## Mus musculus Cs Citrate synthase, mitochondrial (entries 1 to 212 of 636)

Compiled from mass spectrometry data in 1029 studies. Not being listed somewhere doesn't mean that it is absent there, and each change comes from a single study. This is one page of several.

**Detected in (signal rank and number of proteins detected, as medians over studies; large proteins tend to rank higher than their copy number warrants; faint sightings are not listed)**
- adipose tissue [#11 of 6500 (1 study)]
- hepatoma cells [#29 of 8600 (1 study)]
- brown adipose tissue [#20 of 3800 (12 studies, middle half 12 to 34)]
- astrocytes [#31 of 6800 (2 studies, 7 to 55)]
- heart infarct border zone [#22 of 2900 (1 study)]
- intestinal epithelial cells [#39 of 7300 (1 study)]
- left ventricle [#38 of 4600 (7 studies, 11 to 66)]
- primary neurons [#41 of 5000 (2 studies, 18 to 64)]
- small intestine epithelium [#39 of 4200 (2 studies, 36 to 42)]
- right ventricle [#42 of 4800 (4 studies, 24 to 54)]
- heart [#36 of 3300 (40 studies, middle half 26 to 56)]
- brain endothelial cells [#38 of 3100 (7 studies, 13 to 130)]
- distal colon [#55 of 6000 (1 study)]
- left atrium [#52 of 5300 (2 studies, 24 to 80)]
- Y1 cells [#42 of 3400 (1 study)]
- proximal colon [#57 of 5900 (1 study)]
- right atrium [#56 of 5500 (2 studies, 25 to 87)]
- late 2-cell embryo [#58 of 5200 (2 studies, 42 to 73)]
- cardiac outflow tract [#63 of 6200 (1 study)]
- bEnd.3 cells [#59 of 5300 (2 studies, 55 to 63)]
- late 1-cell embryo [#64 of 5200 (2 studies, 49 to 78)]
- hippocampal neurons [#76 of 7300 (2 studies, 32 to 120)]
- cardiomyocytes [#36 of 1600 (4 studies, 13 to 88)]
- small intestine [#66 of 5200 (3 studies, 50 to 87)]
- Neuro-2a cells [#69 of 5200 (4 studies, 34 to 130)]
- colon epithelial cells [#66 of 4700 (5 studies, 26 to 270)]
- stomach [#85 of 7700 (3 studies, 70 to 160)]
- bone marrow inflammatory monocytes [#81 of 6700 (1 study)]
- preosteoclasts [#75 of 5600 (1 study)]
- gastric epithelial cells [#67 of 4400 (1 study)]
- gonadal white adipocytes [#90 of 7600 (1 study)]
- brainstem [#60 of 3300 (1 study)]
- IMG microglial cells [#92 of 7700 (2 studies, 51 to 130)]
- lymph node fibroblastic reticular cells [#55 of 2800 (1 study)]
- gonadal adipose tissue [#84 of 6400 (1 study)]
- cortical cultures (Mus musculus with Human alphaherpesvirus 1) [#68 of 4100 (1 study)]
- round spermatids [#85 of 6100 (2 studies, 84 to 86)]
- soleus muscle [#64 of 3500 (8 studies, middle half 52 to 67)]
- Purkinje cells [#57 of 2600 (1 study)]
- hypothalamus [#67 of 3600 (10 studies, middle half 61 to 72)]
- corpus callosum [#82 of 5100 (2 studies, 65 to 98)]
- thoracic aorta [#77 of 4400 (2 studies, 37 to 120)]
- extensor digitorum longus muscle [#68 of 3400 (2 studies, 64 to 72)]
- muscle [#69 of 3500 (3 studies, 66 to 140)]
- spermatocytes [#98 of 7000 (1 study)]
- heart left ventricle [#60 of 2500 (8 studies, middle half 30 to 79)]
- sperm [#78 of 4200 (3 studies, 23 to 280)]
- subcutaneous white adipose tissue [#94 of 6100 (3 studies, 60 to 120)]
- gastrocnemius muscle [#58 of 2300 (8 studies, middle half 50 to 64)]
- γδT17 cells [#96 of 6100 (1 study)]
- tibialis anterior muscle [#54 of 1900 (4 studies, 53 to 69)]
- cortical neurons [#89 of 4900 (9 studies, middle half 76 to 120)]
- mixed forebrain culture [#74 of 3300 (1 study)]
- diaphragm [#100 of 6100 (1 study)]
- hippocampal CA pyramidal cell layer [#80 of 3800 (1 study)]
- kidney glomerulus [#120 of 8800 (1 study)]
- rectus femoris muscle [#68 of 2700 (1 study)]
- striatum [#90 of 4700 (11 studies, middle half 70 to 140)]
- dorsal root ganglion [#120 of 7900 (3 studies, 75 to 140)]
- GT1-7 cells [#81 of 3700 (1 study)]
- hippocampal slice culture [#56 of 1800 (1 study)]
- colon epithelium (Mus musculus with Citrobacter rodentium) [#110 of 6300 (1 study)]
- triceps brachii muscle [#60 of 2000 (1 study)]
- cerebral cortex [#90 of 4400 (16 studies, middle half 55 to 140)]
- hippocampus [#86 of 4000 (50 studies, middle half 56 to 100)]
- brain [#89 of 4300 (47 studies, middle half 60 to 130)]
- C2C12 cells [#110 of 6100 (2 studies)]
- C2C12 myoblasts [#58 of 1700 (1 study)]
- cultured hippocampal neurons [#94 of 4400 (1 study)]
- large intestine [#120 of 7300 (1 study)]
- spinal cord [#82 of 3300 (6 studies, 64 to 140)]
- skeletal muscle [#80 of 3000 (18 studies, middle half 62 to 120)]
- kidney (Mus musculus with Mouse kidney parvovirus) [#69 of 2100 (1 study)]
- forebrain [#100 of 4700 (2 studies, 100 to 110)]
- jejunum [#100 of 4500 (4 studies, 51 to 160)]
- thalamus [#110 of 5200 (2 studies, 100 to 120)]
- osteoclasts [#91 of 3400 (1 study)]
- KPK cells [#94 of 3700 (1 study)]
- spleen B cells [#120 of 5900 (2 studies, 110 to 140)]
- cerebellum [#94 of 3500 (12 studies, middle half 84 to 120)]
- mIMCD-3 cells [#110 of 5100 (2 studies, 95 to 130)]
- cerebral microvessels [#77 of 2300 (1 study)]
- colon (Mus musculus with Citrobacter rodentium) [#110 of 4700 (1 study)]
- circle of Willis [#100 of 4000 (1 study)]
- LM3 cells [#120 of 5800 (1 study)]
- dentate gyrus granule cell layer [#100 of 3700 (1 study)]
- prefrontal cortex [#120 of 5600 (4 studies, 45 to 140)]
- intestinal organoids [#110 of 4600 (3 studies, 86 to 220)]
- bone marrow-derived dendritic cells (Mus musculus with Murine coronavirus) [#83 of 2600 (1 study)]
- ventral tegmental area [#94 of 3200 (1 study)]
- nucleus accumbens [#68 of 1700 (4 studies, 40 to 120)]
- cortex [#86 of 2500 (5 studies, 21 to 220)]
- granulosa cells [#97 of 3200 (1 study)]
- cortical GFP-negative cells [#110 of 3900 (2 studies, 99 to 120)]
- forebrain excitatory neurons [#120 of 4700 (1 study)]
- subcutaneous adipose tissue [#140 of 6200 (2 studies, 75 to 200)]
- kidney [#120 of 4600 (29 studies, middle half 97 to 180)]
- MPC3 cells [#90 of 2500 (1 study)]
- spermatogonia [#140 of 5900 (2 studies, 83 to 190)]
- paw skin [#150 of 6900 (2 studies, 84 to 220)]
- primary myoblasts [#130 of 5000 (2 studies, 83 to 180)]
- aortic root [#90 of 2400 (1 study)]
- neuroblastoma tumor [#170 of 8200 (2 studies, 130 to 200)]
- NSC-34 cells [#140 of 6300 (1 study)]
- colon [#110 of 3400 (11 studies, middle half 98 to 130)]
- reprogrammed hepatocytes [#120 of 3800 (1 study)]
- C2C12 myotubes [#120 of 3700 (4 studies, 21 to 250)]
- inhibitory forebrain neurons [#120 of 3800 (1 study)]
- T cells [#140 of 5100 (4 studies, 79 to 250)]
- glomeruli [#200 of 9700 (1 study)]
- back skin [#120 of 3600 (1 study)]
- MEF cells [#140 of 5100 (1 study)]
- Hoxb8-derived macrophages [#150 of 5100 (2 studies, 110 to 180)]
- midbrain [#140 of 5100 (1 study)]
- fibroblasts [#160 of 6400 (2 studies, 140 to 180)]
- muscle stem cells [#160 of 5900 (2 studies, 100 to 210)]
- cancer-associated fibroblasts [#150 of 5500 (1 study)]
- blood basophils [#130 of 3700 (1 study)]
- bone marrow-derived dendritic cells [#120 of 2900 (2 studies, 81 to 150)]
- testis [#150 of 4800 (10 studies, middle half 110 to 250)]
- AML12 cells [#140 of 4100 (3 studies, 90 to 140)]
- intestine [#170 of 6000 (4 studies, 75 to 590)]
- cortical thymic epithelial cells [#120 of 2900 (1 study)]
- colon enterocytes [#86 of 1500 (1 study)]
- Th17 cells [#150 of 4600 (2 studies, 140 to 170)]
- olfactory bulb [#140 of 3600 (3 studies, 86 to 370)]
- neural stem cells [#130 of 3600 (4 studies, 88 to 600)]
- medial prefrontal cortex [#110 of 2400 (1 study)]
- cortico-hippocampal neurons [#140 of 3800 (1 study)]
- motor cortex [#100 of 2100 (1 study)]
- mesangial cells [#140 of 3500 (1 study)]
- spinal cord macrophages [#210 of 8400 (1 study)]
- MII oocytes [#140 of 3800 (4 studies, 48 to 300)]
- dentate gyrus [#150 of 3800 (2 studies, 74 to 220)]
- embryonic cerebral cortex [#190 of 6200 (2 studies, 87 to 290)]
- retina [#130 of 3000 (16 studies, middle half 120 to 180)]
- spinal cord neural stem cells [#180 of 5400 (1 study)]
- microglia [#180 of 5600 (10 studies, middle half 100 to 200)]
- frontal cortex [#160 of 4200 (3 studies, 99 to 430)]
- muscle-tendon junction [#140 of 3400 (1 study)]
- Hepa 1-6 cells [#190 of 6100 (2 studies, 120 to 270)]
- KP-1 cells [#150 of 3600 (1 study)]
- embryonic heart ventricle [#56 of 500 (1 study)]
- neural retina [#200 of 6200 (2 studies, 120 to 280)]
- kidney medullary cells [#170 of 4200 (1 study)]
- calvaria [#170 of 4600 (1 study)]
- activated B cells [#230 of 7800 (2 studies, 210 to 240)]
- BMA3.1A7 cells [#190 of 5500 (1 study)]
- somites [#220 of 7500 (1 study)]
- pelvis [#200 of 6100 (1 study)]
- aorta [#140 of 2800 (6 studies, 79 to 190)]
- mini-oocytes [#210 of 6000 (1 study)]
- anterior presomitic mesoderm [#230 of 7500 (1 study)]
- CLU177 cells [#170 of 4100 (1 study)]
- medial forebrain bundle [#100 of 1500 (1 study)]
- suprachiasmatic nucleus [#100 of 1500 (1 study)]
- type II pneumocytes [#110 of 1600 (1 study)]
- cecum [#180 of 4200 (1 study)]
- spleen [#220 of 6600 (11 studies, middle half 160 to 370)]
- thymus [#240 of 7800 (3 studies, 72 to 270)]
- iKras PDAC cells [#200 of 5100 (1 study)]
- embryo [#210 of 5400 (2 studies, 77 to 330)]
- glomerulus [#180 of 4200 (5 studies, 120 to 870)]
- pulmonary artery smooth muscle cells [#130 of 2200 (1 study)]
- submandibular gland [#180 of 3900 (1 study)]
- flexor digitorum brevis muscle [#120 of 1700 (1 study)]
- ileum [#110 of 1600 (3 studies, 57 to 170)]
- MIN6 cells [#220 of 5600 (2 studies, 110 to 330)]
- CD8+ T cells [#240 of 6500 (15 studies, middle half 220 to 310)]
- ventral mesencephalon [#110 of 1500 (1 study)]
- marginal zone B cells [#210 of 4900 (1 study)]
- splenic marginal zone B cells [#210 of 4900 (1 study)]
- embryonic fibroblasts [#210 of 4800 (26 studies, middle half 150 to 270)]
- NCU10K cells [#180 of 3600 (1 study)]
- lung fibroblasts [#260 of 7100 (1 study)]
- cytotoxic T cells [#250 of 6600 (5 studies, 210 to 290)]
- forearm bone [#240 of 6400 (1 study)]
- pancreatic islets [#230 of 5500 (7 studies, 48 to 360)]
- superior mesenteric artery [#150 of 2400 (1 study)]
- glomerular endothelial cells [#200 of 4000 (1 study)]
- N9 microglia [#250 of 6300 (1 study)]
- femur [#250 of 6200 (1 study)]
- blastocyst [#210 of 4200 (5 studies, 44 to 220)]
- colon absorptive progenitor cells [#130 of 1600 (1 study)]
- MutuDC cells [#260 of 6400 (1 study)]
- BV-2 cells [#250 of 6000 (5 studies, 180 to 460)]
- aortic arch [#130 of 1700 (3 studies, 68 to 240)]
- NIH-3T3 cells [#210 of 4100 (10 studies, middle half 130 to 260)]
- caudate putamen [#130 of 1500 (1 study)]
- J774A.1 cells [#190 of 3200 (2 studies, 180 to 200)]
- bone marrow monocytes [#210 of 4100 (1 study)]
- cultured microglia [#280 of 7000 (1 study)]
- posterior presomitic mesoderm [#290 of 7400 (1 study)]
- RAW264.7 cells [#210 of 3800 (6 studies, 160 to 360)]
- bone marrow [#180 of 2600 (5 studies, 110 to 290)]
- pancreatic cancer cells [#290 of 7100 (1 study)]
- hepatocytes [#210 of 3600 (6 studies, 120 to 880)]
- forepaw [#200 of 3500 (1 study)]
- ileum (Mus musculus with Schistosoma mansoni) [#110 of 1100 (1 study)]
- Hoxb8-derived neutrophils [#220 of 3900 (1 study)]
- fetal liver HSPCs [#220 of 3800 (1 study)]
- CD4+ T cells [#280 of 6100 (9 studies, middle half 250 to 340)]
- renal proximal tubule cells [#160 of 2000 (1 study)]
- spleen T cells [#200 of 3300 (1 study)]
- epididymal white adipose tissue [#250 of 4800 (5 studies, 140 to 370)]
- Pfa1 embryonic fibroblasts [#160 of 1900 (1 study)]
- macrophages [#260 of 5500 (2 studies, 220 to 310)]
- head [#270 of 5800 (1 study)]
- middle cerebral artery [#120 of 1100 (1 study)]
- muscle satellite cells [#190 of 2700 (1 study)]
- quadriceps muscle [#200 of 3100 (3 studies, 67 to 390)]
- EpH4 cells [#160 of 1800 (1 study)]